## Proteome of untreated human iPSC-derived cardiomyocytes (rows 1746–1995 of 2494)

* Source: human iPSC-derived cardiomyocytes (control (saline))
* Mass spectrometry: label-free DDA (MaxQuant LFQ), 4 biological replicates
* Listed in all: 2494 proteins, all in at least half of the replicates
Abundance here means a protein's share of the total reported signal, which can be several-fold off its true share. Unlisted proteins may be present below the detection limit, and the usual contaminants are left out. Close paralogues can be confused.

1746. Sphingosine-1-phosphate lyase 1 (SGPL1) [O95470] | 23 ppm
1747. Serine hydrolase RBBP9 (RBBP9) [O75884] | 23 ppm
1748. Evolutionarily conserved signaling intermediate in Toll pathway, mitochondrial (ECSIT) [Q9BQ95] | 23 ppm
1749. Small ribosomal subunit protein uS2m (MRPS2) [Q9Y399] | 23 ppm
1750. ER membrane protein complex subunit 2 (EMC2) [Q15006] | 23 ppm
1751. Dehydrogenase/reductase SDR family member 4 (DHRS4/DHRS4L2) [Q9BTZ2] | 23 ppm
1752. Large ribosomal subunit protein uL29m (MRPL47) [Q9HD33] | 23 ppm
1753. [Pyruvate dehydrogenase (acetyl-transferring)] kinase isozyme 3, mitochondrial (PDK3) [Q15120] | 23 ppm
1754. RNA-binding protein 20 (RBM20) [Q5T481] | 23 ppm
1755. Ubiquitin carboxyl-terminal hydrolase 15 (USP15) [Q9Y4E8] | 23 ppm
1756. Large ribosomal subunit protein mL40 (MRPL40) [Q9NQ50] | 23 ppm
1757. V-type proton ATPase subunit D (ATP6V1D) [Q9Y5K8] | 23 ppm
1758. TBC1 domain family member 4 (TBC1D4) [O60343] | 23 ppm
1759. DDB1- and CUL4-associated factor 7 (DCAF7) [P61962] | 23 ppm
1760. Actin-related protein 10 (ACTR10) [Q9NZ32] | 23 ppm
1761. Large ribosomal subunit protein mL44 (MRPL44) [Q9H9J2] | 23 ppm
1762. Tyrosine-protein phosphatase non-receptor type 23 (PTPN23) [Q9H3S7] | 23 ppm
1763. Iron-sulfur cluster transfer protein NUBPL (NUBPL) [Q8TB37] | 23 ppm
1764. Immunity-related GTPase family Q protein (IRGQ) [Q8WZA9] | 23 ppm
1765. Heat shock 70 kDa protein 4L (HSPA4L) [O95757] | 23 ppm
1766. Golgin subfamily B member 1 (GOLGB1) [Q14789] | 22 ppm
1767. MICOS complex subunit MIC25 (CHCHD6) [Q9BRQ6] | 22 ppm
1768. Protein O-GlcNAcase (OGA) [O60502] | 22 ppm
1769. Thioredoxin-related transmembrane protein 4 (TMX4) [Q9H1E5] | 22 ppm
1770. N-terminal Xaa-Pro-Lys N-methyltransferase 1 (NTMT1) [Q9BV86] | 22 ppm
1771. Inactive tyrosine-protein kinase 7 (PTK7) [Q13308] | 22 ppm
1772. La-related protein 1 (LARP1) [Q6PKG0] | 22 ppm
1773. ATP synthase mitochondrial F1 complex assembly factor 1 (ATPAF1) [Q5TC12] | 22 ppm
1774. Cyclin-dependent kinase 5 (CDK5) [Q00535] | 22 ppm
1775. Methionine-R-sulfoxide reductase B3 (MSRB3) [Q8IXL7] | 22 ppm
1776. Charged multivesicular body protein 2a (CHMP2A) [O43633] | 22 ppm
1777. Sortilin (SORT1) [Q99523] | 22 ppm
1778. Tudor-interacting repair regulator protein (NUDT16L1) [Q9BRJ7] | 22 ppm
1779. Peroxiredoxin-like 2A (PRXL2A) [Q9BRX8] | 22 ppm
1780. U5 small nuclear ribonucleoprotein 40 kDa protein (SNRNP40) [Q96DI7] | 22 ppm
1781. NHL repeat-containing protein 2 (NHLRC2) [Q8NBF2] | 22 ppm
1782. Ataxin-2-like protein (ATXN2L) [Q8WWM7] | 22 ppm
1783. Integrin alpha-7 (ITGA7) [Q13683] | 22 ppm
1784. CDK5 regulatory subunit-associated protein 3 (CDK5RAP3) [Q96JB5] | 22 ppm
1785. ATPase family AAA domain-containing protein 3B (ATAD3B) [Q5T9A4] | 22 ppm
1786. Golgi SNAP receptor complex member 2 (GOSR2) [O14653] | 22 ppm
1787. Delta-1-pyrroline-5-carboxylate synthase (ALDH18A1) [P54886] | 22 ppm
1788. Large ribosomal subunit protein bL21m (MRPL21) [Q7Z2W9] | 22 ppm
1789. Ribosomal protein S6 kinase alpha-3 (RPS6KA3) [P51812] | 22 ppm
1790. Polyribonucleotide nucleotidyltransferase 1, mitochondrial (PNPT1) [Q8TCS8] | 22 ppm
1791. Probable ATP-dependent RNA helicase DDX23 (DDX23) [Q9BUQ8] | 22 ppm
1792. Catechol O-methyltransferase domain-containing protein 1 (COMTD1) [Q86VU5] | 22 ppm
1793. Cytosolic Fe-S cluster assembly factor NUBP2 (NUBP2) [Q9Y5Y2] | 22 ppm
1794. Ubiquitin-like domain-containing CTD phosphatase 1 (UBLCP1) [Q8WVY7] | 22 ppm
1795. Nuclear pore complex protein Nup205 (NUP205) [Q92621] | 22 ppm
1796. Receptor expression-enhancing protein 5 (REEP5) [Q00765] | 22 ppm
1797. Trimethyllysine dioxygenase, mitochondrial (TMLHE) [Q9NVH6] | 22 ppm
1798. Protein phosphatase 1A (PPM1A) [P35813] | 22 ppm
1799. RNA-binding protein 25 (RBM25) [P49756] | 22 ppm
1800. 5'-AMP-activated protein kinase subunit beta-1 (PRKAB1) [Q9Y478] | 22 ppm
1801. Large ribosomal subunit protein uL11m (MRPL11) [Q9Y3B7] | 21 ppm
1802. WD repeat-containing protein 44 (WDR44) [Q5JSH3] | 21 ppm
1803. Vacuolar protein sorting-associated protein 28 homolog (VPS28) [Q9UK41] | 21 ppm
1804. Protein RER1 (RER1) [O15258] | 21 ppm
1805. Armadillo repeat-containing X-linked protein 2 (ARMCX2) [Q7L311] | 21 ppm
1806. RNA-binding protein 3 (RBM3) [P98179] | 21 ppm
1807. Mevalonate kinase (MVK) [Q03426] | 21 ppm
1808. 45 kDa calcium-binding protein (SDF4) [Q9BRK5] | 21 ppm
1809. DnaJ homolog subfamily C member 7 (DNAJC7) [Q99615] | 21 ppm
1810. H/ACA ribonucleoprotein complex subunit DKC1 (DKC1) [O60832] | 21 ppm
1811. Succinate-semialdehyde dehydrogenase, mitochondrial (ALDH5A1) [P51649] | 21 ppm
1812. Tubulin-specific chaperone A (TBCA) [O75347] | 21 ppm
1813. Peptidyl-prolyl cis-trans isomerase-like 3 (PPIL3) [Q9H2H8] | 21 ppm
1814. Large ribosomal subunit protein bL17m (MRPL17) [Q9NRX2] | 21 ppm
1815. RNA-binding protein 12 (RBM12) [Q9NTZ6] | 21 ppm
1816. Chloride intracellular channel protein 5 (CLIC5) [Q9NZA1] | 21 ppm
1817. Enolase-phosphatase E1 (ENOPH1) [Q9UHY7] | 21 ppm
1818. Eukaryotic translation initiation factor 5 (EIF5) [P55010] | 21 ppm
1819. E3 ubiquitin-protein ligase RBX1 (RBX1) [P62877] | 21 ppm
1820. Microtubule-associated tumor suppressor candidate 2 (MTUS2) [Q5JR59] | 21 ppm
1821. Ribosome-releasing factor 2, mitochondrial (GFM2) [Q969S9] | 21 ppm
1822. Large ribosomal subunit protein mL62 (MRPL58) [Q14197] | 21 ppm
1823. RAC-alpha serine/threonine-protein kinase (AKT1) [P31749] | 21 ppm
1824. MOB kinase activator 1B (MOB1B/MOB1A) [Q7L9L4] | 21 ppm
1825. Metaxin-1 (MTX1) [Q13505] | 20 ppm
1826. Kinesin-like protein KIF21A (KIF21A) [Q7Z4S6] | 20 ppm
1827. Sister chromatid cohesion protein PDS5 homolog B (PDS5B) [Q9NTI5] | 20 ppm
1828. Ester hydrolase C11orf54 (C11orf54) [Q9H0W9] | 20 ppm
1829. NADH-ubiquinone oxidoreductase chain 1 (MT-ND1) [P03886] | 20 ppm
1830. Serine--tRNA ligase, mitochondrial (SARS2) [Q9NP81] | 20 ppm
1831. NADH dehydrogenase [ubiquinone] flavoprotein 3, mitochondrial (NDUFV3) [P56181] | 20 ppm
1832. Matrilin-2 (MATN2) [O00339] | 20 ppm
1833. [Pyruvate dehydrogenase [acetyl-transferring]]-phosphatase 1, mitochondrial (PDP1) [Q9P0J1] | 20 ppm
1834. Leucine--tRNA ligase, mitochondrial (LARS2) [Q15031] | 20 ppm
1835. Lysosomal alpha-mannosidase (MAN2B1) [O00754] | 20 ppm
1836. Protein phosphatase 1F (PPM1F) [P49593] | 20 ppm
1837. Hydroxymethylglutaryl-CoA lyase, mitochondrial (HMGCL) [P35914] | 20 ppm
1838. Translation initiation factor eIF2B subunit epsilon (EIF2B5) [Q13144] | 20 ppm
1839. DCN1-like protein 1 (DCUN1D1) [Q96GG9] | 20 ppm
1840. Serine/threonine-protein kinase N2 (PKN2) [Q16513] | 20 ppm
1841. Leucine-rich repeat-containing protein 40 (LRRC40) [Q9H9A6] | 20 ppm
1842. Ubiquitin carboxyl-terminal hydrolase 11 (USP11) [P51784] | 20 ppm
1843. V-type proton ATPase 116 kDa subunit a 1 (ATP6V0A1) [Q93050] | 20 ppm
1844. (3R)-3-hydroxyacyl-CoA dehydrogenase (HSD17B8) [Q92506] | 20 ppm
1845. Replication protein A 32 kDa subunit (RPA2) [P15927] | 20 ppm
1846. Casein kinase II subunit alpha' (CSNK2A2) [P19784] | 20 ppm
1847. Large ribosomal subunit protein mL53 (MRPL53) [Q96EL3] | 20 ppm
1848. Microtubule-associated protein 1S (MAP1S) [Q66K74] | 20 ppm
1849. Solute carrier family 12 member 4 (SLC12A4) [Q9UP95] | 20 ppm
1850. CDGSH iron-sulfur domain-containing protein 2 (CISD2) [Q8N5K1] | 20 ppm
1851. Nucleolar RNA helicase 2 (DDX21) [Q9NR30] | 20 ppm
1852. Disks large homolog 1 (DLG1) [Q12959] | 20 ppm
1853. Ephrin type-A receptor 2 (EPHA2) [P29317] | 20 ppm
1854. Holocytochrome c-type synthase (HCCS) [P53701] | 20 ppm
1855. Peptidyl-tRNA hydrolase 2, mitochondrial (PTRH2) [Q9Y3E5] | 20 ppm
1856. Cell division cycle 5-like protein (CDC5L) [Q99459] | 20 ppm
1857. Cell adhesion molecule 1 (CADM1) [Q9BY67] | 20 ppm
1858. Nuclear cap-binding protein subunit 1 (NCBP1) [Q09161] | 20 ppm
1859. Trafficking protein particle complex subunit 3 (TRAPPC3) [O43617] | 20 ppm
1860. Very-long-chain enoyl-CoA reductase (TECR) [Q9NZ01] | 20 ppm
1861. Eukaryotic translation initiation factor 2A (EIF2A) [Q9BY44] | 20 ppm
1862. Transforming acidic coiled-coil-containing protein 2 (TACC2) [O95359] | 20 ppm
1863. Nuclear pore complex protein Nup155 (NUP155) [O75694] | 20 ppm
1864. UBX domain-containing protein 6 (UBXN6) [Q9BZV1] | 20 ppm
1865. Cytosolic purine 5'-nucleotidase (NT5C2) [P49902] | 20 ppm
1866. Ras-related GTP-binding protein C (RRAGC) [Q9HB90] | 20 ppm
1867. Nicotinamide/nicotinic acid mononucleotide adenylyltransferase 1 (NMNAT1) [Q9HAN9] | 20 ppm
1868. Arfaptin-1 (ARFIP1) [P53367] | 20 ppm
1869. Ubiquitin carboxyl-terminal hydrolase 47 (USP47) [Q96K76] | 20 ppm
1870. Kinesin-like protein KIF13A (KIF13A) [Q9H1H9] | 19 ppm
1871. ATP-dependent Clp protease proteolytic subunit, mitochondrial (CLPP) [Q16740] | 19 ppm
1872. Actin-binding protein WASF2 (WASF2) [Q9Y6W5] | 19 ppm
1873. Heme-binding protein 2 (HEBP2) [Q9Y5Z4] | 19 ppm
1874. Bis(5'-nucleosyl)-tetraphosphatase [asymmetrical] (NUDT2) [P50583] | 19 ppm
1875. Tubulin gamma-1 chain (TUBG1/TUBG2) [P23258] | 19 ppm
1876. DNA repair protein XRCC4 (XRCC4) [Q13426] | 19 ppm
1877. Methylosome subunit pICln (CLNS1A) [P54105] | 19 ppm
1878. Complex I assembly factor TIMMDC1, mitochondrial (TIMMDC1) [Q9NPL8] | 19 ppm
1879. Mitochondrial carrier homolog 1 (MTCH1) [Q9NZJ7] | 19 ppm
1880. E3 ubiquitin-protein ligase LRSAM1 (LRSAM1) [Q6UWE0] | 19 ppm
1881. Protein phosphatase 1G (PPM1G) [O15355] | 19 ppm
1882. SCY1-like protein 2 (SCYL2) [Q6P3W7] | 19 ppm
1883. tRNA N6-adenosine threonylcarbamoyltransferase (OSGEP) [Q9NPF4] | 19 ppm
1884. Unconventional myosin-Ib (MYO1B) [O43795] | 19 ppm
1885. GPI-anchor transamidase (PIGK) [Q92643] | 19 ppm
1886. RNA-binding protein Musashi homolog 2 (MSI2) [Q96DH6] | 19 ppm
1887. Arylsulfatase B (ARSB) [P15848] | 19 ppm
1888. Rab GTPase-activating protein 1 (RABGAP1) [Q9Y3P9] | 19 ppm
1889. Interferon-induced, double-stranded RNA-activated protein kinase (EIF2AK2) [P19525] | 19 ppm
1890. Charged multivesicular body protein 6 (CHMP6) [Q96FZ7] | 19 ppm
1891. Developmentally-regulated GTP-binding protein 1 (DRG1) [Q9Y295] | 19 ppm
1892. Arginyl-tRNA--protein transferase 1 (ATE1) [O95260] | 19 ppm
1893. Alpha-N-acetylgalactosaminidase (NAGA) [P17050] | 19 ppm
1894. Dephospho-CoA kinase domain-containing protein (DCAKD) [Q8WVC6] | 19 ppm
1895. Activating signal cointegrator 1 complex subunit 3 (ASCC3) [Q8N3C0] | 19 ppm
1896. Cytoplasmic FMR1-interacting protein (CYFIP2) [E7EVJ5] | 19 ppm
1897. Geranylgeranyl transferase type-2 subunit alpha (RABGGTA) [Q92696] | 19 ppm
1898. Integrin alpha-5 (ITGA5) [P08648] | 19 ppm
1899. Small ribosomal subunit protein mS40 (MRPS18B) [Q9Y676] | 19 ppm
1900. Large ribosomal subunit protein uL14m (MRPL14) [Q6P1L8] | 19 ppm
1901. Large ribosomal subunit protein mL64 (GADD45GIP1) [Q8TAE8] | 18 ppm
1902. Transmembrane emp24 domain-containing protein 1 (TMED1) [Q13445] | 18 ppm
1903. Mitochondrial import inner membrane translocase subunit TIM14 (DNAJC19) [Q96DA6] | 18 ppm
1904. Cytochrome b5 type B (CYB5B) [O43169] | 18 ppm
1905. Striatin-4 (STRN4) [Q9NRL3] | 18 ppm
1906. Small ribosomal subunit protein mS34 (MRPS34) [P82930] | 18 ppm
1907. Ubiquinone biosynthesis protein COQ9, mitochondrial (COQ9) [O75208] | 18 ppm
1908. AP-3 complex subunit mu-1 (AP3M1) [Q9Y2T2] | 18 ppm
1909. Ran-binding protein 3 (RANBP3) [Q9H6Z4] | 18 ppm
1910. Sorting nexin-9 (SNX9) [Q9Y5X1] | 18 ppm
1911. Protein farnesyltransferase subunit beta (FNTB) [P49356] | 18 ppm
1912. WW domain-binding protein 2 (WBP2) [Q969T9] | 18 ppm
1913. Kynurenine--oxoglutarate transaminase 3 (KYAT3) [Q6YP21] | 18 ppm
1914. Histone acetyltransferase type B catalytic subunit (HAT1) [O14929] | 18 ppm
1915. eIF5-mimic protein 2 (BZW1) [Q7L1Q6] | 18 ppm
1916. Protein scribble homolog (SCRIB) [Q14160] | 18 ppm
1917. Acyl-protein thioesterase 2 (LYPLA2) [O95372] | 18 ppm
1918. Rho-related GTP-binding protein RhoG (RHOG) [P84095] | 18 ppm
1919. Pinin (PNN) [Q9H307] | 18 ppm
1920. Mitochondrial chaperone BCS1 (BCS1L) [Q9Y276] | 18 ppm
1921. Mitochondrial dicarboxylate carrier (SLC25A10) [Q9UBX3] | 18 ppm
1922. Iron-sulfur clusters transporter ABCB7, mitochondrial (ABCB7) [O75027] | 18 ppm
1923. Ribosome biogenesis protein BRX1 homolog (BRIX1) [Q8TDN6] | 18 ppm
1924. Centrosomal protein of 170 kDa (CEP170) [Q5SW79] | 18 ppm
1925. Lipopolysaccharide-responsive and beige-like anchor protein (LRBA) [P50851] | 18 ppm
1926. ADP-ribosylation factor 6 (ARF6) [P62330] | 18 ppm
1927. Peroxisomal acyl-coenzyme A oxidase 1 (ACOX1) [Q15067] | 18 ppm
1928. V-type proton ATPase subunit G 1 (ATP6V1G1) [O75348] | 18 ppm
1929. Retinol dehydrogenase 14 (RDH14) [Q9HBH5] | 18 ppm
1930. Nuclear receptor coactivator 5 (NCOA5) [Q9HCD5] | 18 ppm
1931. ADP-ribose glycohydrolase MACROD1 (MACROD1) [Q9BQ69] | 18 ppm
1932. Chitinase domain-containing protein 1 (CHID1) [Q9BWS9] | 18 ppm
1933. Nuclear pore complex protein Nup133 (NUP133) [Q8WUM0] | 18 ppm
1934. Large ribosomal subunit protein mL55 (MRPL55) [Q7Z7F7] | 18 ppm
1935. NAD-dependent protein deacetylase sirtuin-3, mitochondrial (SIRT3) [Q9NTG7] | 18 ppm
1936. Ubiquinol-cytochrome c reductase complex assembly factor 2 (UQCC2) [Q9BRT2] | 18 ppm
1937. Coxsackievirus and adenovirus receptor (CXADR) [P78310] | 18 ppm
1938. Thymidylate kinase (DTYMK) [P23919] | 18 ppm
1939. Epoxide hydrolase 1 (EPHX1) [P07099] | 18 ppm
1940. DNA-directed RNA polymerase II subunit RPB3 (POLR2C) [P19387] | 18 ppm
1941. ADP-ribosylation factor-like protein 2 (ARL2) [P36404] | 18 ppm
1942. Large ribosomal subunit protein bL27m (MRPL27) [Q9P0M9] | 18 ppm
1943. LIM and cysteine-rich domains protein 1 (LMCD1) [Q9NZU5] | 17 ppm
1944. GPI-anchor transamidase component PIGS (PIGS) [Q96S52] | 17 ppm
1945. Elongation factor-like GTPase 1 (EFL1) [Q7Z2Z2] | 17 ppm
1946. NADH dehydrogenase [ubiquinone] 1 alpha subcomplex assembly factor 3 (NDUFAF3) [Q9BU61] | 17 ppm
1947. GTP-binding protein Rheb (RHEB) [Q15382] | 17 ppm
1948. Epsin-1 (EPN1) [Q9Y6I3] | 17 ppm
1949. Nucleoside diphosphate kinase 3 (NME3) [Q13232] | 17 ppm
1950. BUB3-interacting and GLEBS motif-containing protein ZNF207 (ZNF207) [O43670] | 17 ppm
1951. TBC1 domain family member 13 (TBC1D13) [Q9NVG8] | 17 ppm
1952. Aquaporin-1 (AQP1) [P29972] | 17 ppm
1953. 5'(3')-deoxyribonucleotidase, cytosolic type (NT5C) [Q8TCD5] | 17 ppm
1954. Prostaglandin F2 receptor negative regulator (PTGFRN) [Q9P2B2] | 17 ppm
1955. Ras-related protein Rap-2c (RAP2C) [Q9Y3L5] | 17 ppm
1956. Myc box-dependent-interacting protein 1 (BIN1) [O00499] | 17 ppm
1957. Cell surface glycoprotein MUC18 (MCAM) [P43121] | 17 ppm
1958. Pre-mRNA-processing factor 40 homolog A (PRPF40A) [O75400] | 17 ppm
1959. Polymerase delta-interacting protein 2 (POLDIP2) [Q9Y2S7] | 17 ppm
1960. SWI/SNF-related matrix-associated actin-dependent regulator of chromatin subfamily D member 3 (SMARCD3) [Q6STE5] | 17 ppm
1961. Isopentenyl-diphosphate Delta-isomerase 1 (IDI1) [Q13907] | 17 ppm
1962. Nucleolar transcription factor 1 (UBTF) [P17480] | 17 ppm
1963. Ribonucleoside-diphosphate reductase subunit M2 B (RRM2B) [Q7LG56] | 17 ppm
1964. Threonine--tRNA ligase, mitochondrial (TARS2) [Q9BW92] | 17 ppm
1965. WD repeat-containing protein 37 (WDR37) [Q9Y2I8] | 17 ppm
1966. Procathepsin L (CTSL) [P07711] | 17 ppm
1967. Guanine nucleotide-exchange factor SEC12 (PREB) [Q9HCU5] | 17 ppm
1968. Leucine zipper protein 1 (LUZP1) [Q86V48] | 17 ppm
1969. Glia maturation factor beta (GMFB) [P60983] | 17 ppm
1970. Endoplasmic reticulum metallopeptidase 1 (ERMP1) [Q7Z2K6] | 17 ppm
1971. Vacuolar protein sorting-associated protein 45 (VPS45) [Q9NRW7] | 17 ppm
1972. Protein phosphatase 1B (PPM1B) [O75688] | 17 ppm
1973. Retinol dehydrogenase 13 (RDH13) [Q8NBN7] | 16 ppm
1974. Methylglutaconyl-CoA hydratase, mitochondrial (AUH) [Q13825] | 16 ppm
1975. TBC1 domain family member 17 (TBC1D17) [Q9HA65] | 16 ppm
1976. RAB7A-interacting MON1-CCZ1 complex subunit 1 (RIMOC1) [A6NDU8] | 16 ppm
1977. Adenosine kinase (ADK) [P55263] | 16 ppm
1978. A-kinase anchor protein 13 (AKAP13) [Q12802] | 16 ppm
1979. E3 ubiquitin-protein ligase MARCHF5 (MARCHF5) [Q9NX47] | 16 ppm
1980. AP-1 complex subunit sigma-2 (AP1S2) [P56377] | 16 ppm
1981. NADH dehydrogenase [ubiquinone] 1 beta subcomplex subunit 8, mitochondrial (NDUFB8) [O95169] | 16 ppm
1982. Lethal(2) giant larvae protein homolog 1 (LLGL1) [Q15334] | 16 ppm
1983. CCR4-NOT transcription complex subunit 1 (CNOT1) [A5YKK6] | 16 ppm
1984. Putative phospholipase B-like 2 (PLBD2) [Q8NHP8] | 16 ppm
1985. Charged multivesicular body protein 4b (CHMP4B) [Q9H444] | 16 ppm
1986. Ubiquitin-fold modifier 1 (UFM1) [P61960] | 16 ppm
1987. Cysteine protease ATG4B (ATG4B) [Q9Y4P1] | 16 ppm
1988. 2',3'-cyclic-nucleotide 3'-phosphodiesterase (CNP) [P09543] | 16 ppm
1989. DNA-directed RNA polymerases I, II, and III subunit RPABC3 (POLR2H) [P52434] | 16 ppm
1990. Ubiquitin carboxyl-terminal hydrolase 10 (USP10) [Q14694] | 16 ppm
1991. Small ribosomal subunit protein uS15m (MRPS15) [P82914] | 16 ppm
1992. Myelin expression factor 2 (MYEF2) [Q9P2K5] | 16 ppm
1993. Ragulator complex protein LAMTOR2 (LAMTOR2) [Q9Y2Q5] | 16 ppm
1994. Protein O-mannosyl-transferase TMTC3 (TMTC3) [Q6ZXV5] | 16 ppm
1995. Striated muscle preferentially expressed protein kinase (SPEG) [Q15772] | 16 ppm